== Mrpl13 Mitochondrial ribosomal protein L13 in Rattus norvegicus [Q5XFW4] ==

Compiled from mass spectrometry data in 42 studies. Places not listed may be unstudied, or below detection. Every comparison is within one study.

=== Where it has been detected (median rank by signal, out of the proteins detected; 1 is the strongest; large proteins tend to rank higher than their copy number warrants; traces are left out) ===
* R28 cells; rank 750 of 4200 (1 study)
* cortical neurons; rank 1200 of 4700 (1 study)
* spermatids; rank 1200 of 4200 (1 study)
* heart left ventricle; rank 1100 of 3300 (4 studies, 390 to 1900)
* kidney tubules; rank 1700 of 5900 (1 study)
* kidney; rank 1900 of 7300 (3 studies, 1800 to 3100)
* left ventricle; rank 1600 of 5400 (1 study)
* heart; rank 1600 of 4500 (6 studies, 820 to 2100)
* glomerulus; rank 1900 of 6200 (1 study)
* atrial cardiomyocytes; rank 1700 of 4400 (1 study)
* right ventricle; rank 2000 of 5300 (1 study)
* spermatocytes; rank 1800 of 4300 (1 study)
* RCS cells; rank 1600 of 3400 (1 study)
* INS-1E cells; rank 2800 of 10000 (1 study)
* skeletal muscle; rank 1700 of 3400 (1 study)
* cerebral cortex; rank 2000 of 3900 (1 study)
* liver; rank 2400 of 5900 (2 studies, 2300 to 2500)
* cardiomyocytes; rank 2200 of 4700 (2 studies)
* Sertoli cells; rank 2100 of 4400 (1 study)
* right atrium; rank 2400 of 5700 (1 study)
* left atrium; rank 2500 of 5600 (1 study)
* spinal cord; rank 2800 of 6700 (2 studies, 2000 to 3500)
* INS-1 cells; rank 2500 of 5000 (1 study)
* NR8383 cells; rank 2800 of 6000 (1 study)
* testis; rank 2700 of 5600 (1 study)
* primitive heart tube; rank 3100 of 7100 (1 study)
* nucleus accumbens; rank 2900 of 5900 (2 studies, 2500 to 3200)
* bone marrow mesenchymal stromal cells; rank 3200 of 7300 (1 study)
* heart primordium; rank 3200 of 7200 (1 study)
* neurointermediate lobe of pituitary; rank 3600 of 7400 (2 studies, 3000 to 4200)
* submandibular gland; rank 3000 of 4700 (1 study)
* frontal cortex; rank 3700 of 6700 (1 study)
* cultured neuronal cells; rank 3900 of 6300 (1 study)
* hippocampus; rank 4700 of 8500 (2 studies, 4500 to 4800)
* lung; rank 4900 of 7600 (2 studies, 3300 to 6600)

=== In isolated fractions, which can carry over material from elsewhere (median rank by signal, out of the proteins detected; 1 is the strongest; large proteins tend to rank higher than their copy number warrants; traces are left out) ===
* INS-1E cells, membranes; rank 1500 of 9300 (1 study)
* INS-1E cells, nucleus; rank 2800 of 9300 (1 study)

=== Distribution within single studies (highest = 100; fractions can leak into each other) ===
* left ventricle 100, right ventricle 72, right atrium 46, left atrium 41
* kidney 100, skeletal muscle 88, testis 53, lung 35
* tumor cell spheroids 100, angiotumoroids 61, microvascular fragment spheroids 48
* fractions of INS-1E cells: membranes 100, whole 46, nucleus 40

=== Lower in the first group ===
* angiotumoroid (tumor cells plus microvascular fragments) vs tumor cell spheroid — angiotumoroids of primary rat breast tumor cells co-cultured with adipose-derived microvascular fragments in low-attachment culture vs spheroids of primary rat breast tumor cells grown in low-attachment culture — 1.6× (n=4)
* Tbx18 transduction vs GFP transduction — neonatal rat ventricular myocytes in culture — 1.4× (n=5)

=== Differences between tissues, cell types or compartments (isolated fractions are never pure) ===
* membrane fraction vs total lysate — Rattus norvegicus INS-1E cells — 1.7× higher (n=3)
* left atrium vs left ventricle — heart tissue of rats — 2.5× lower (n=3)
* lung vs kidney — Rattus norvegicus — 3.1× lower (n=4)
* testis vs kidney — Rattus norvegicus — 1.8× lower (n=4)